== ZMO0544 (Isocitrate dehydrogenase [NADP]) in Zymomonas mobilis ==

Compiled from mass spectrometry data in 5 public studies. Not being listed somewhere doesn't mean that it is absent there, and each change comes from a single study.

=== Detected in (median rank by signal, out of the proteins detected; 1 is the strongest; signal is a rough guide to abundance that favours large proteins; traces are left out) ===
* cultured cells  no. 220 of 1500 (5 studies, 170 to 350)

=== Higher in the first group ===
* minimal vs rich medium, anaerobic, growth phase [Zymomonas mobilis ZM4 cells grown in minimal medium with glucose vs Zymomonas mobilis ZM4 cells grown in rich medium with glucose]: 2.2× (n=3)
* minimal vs rich medium, anaerobic, stationary phase [Zymomonas mobilis ZM4 cells grown in minimal medium with glucose vs Zymomonas mobilis ZM4 cells grown in rich medium with glucose]: 1.9× (n=3)
* 50% hydrolysate vs minimal medium [Zymomonas mobilis ZM4 cultures grown anaerobically]: 1.9× (n=3)
* 100% hydrolysate vs minimal medium [Zymomonas mobilis ZM4 cultures grown anaerobically]: 2.5× (n=3)

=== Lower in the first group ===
* cellobiose-adapted growth vs glucose growth [extracellular fraction (culture supernatant) of Zymomonas mobilis ZM4 expressing Caulobacter crescentus glycosyl hydrolase GH3]: 1.8× (n=3)